## Macaca mulatta GDNF family receptor alpha-2 (GFRA2)

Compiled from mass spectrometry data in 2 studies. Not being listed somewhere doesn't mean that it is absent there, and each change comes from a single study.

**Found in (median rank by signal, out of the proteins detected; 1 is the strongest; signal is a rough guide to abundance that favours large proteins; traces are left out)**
cerebrospinal fluid | no. 410 of 750 (1 study)
frontal pole | no. 1900 of 6000 (1 study)
supramarginal gyrus | no. 3900 of 6200 (1 study)
superior temporal gyrus | no. 4000 of 6000 (1 study)